## ZMIZ1, Zinc finger MIZ-type containing 1, Chlorocebus sabaeus [A0A0D9RAC9]

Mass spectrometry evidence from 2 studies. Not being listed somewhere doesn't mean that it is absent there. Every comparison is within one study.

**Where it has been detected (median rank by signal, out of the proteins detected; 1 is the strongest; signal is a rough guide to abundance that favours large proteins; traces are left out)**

Vero E6 cells (Chlorocebus sabaeus with Severe acute respiratory syndrome coronavirus 2) — no. 2500 of 6100 (1 study)
Vero E6 cells — no. 2600 of 6100 (1 study)
COS-7 cells — no. 4100 of 7900 (1 study)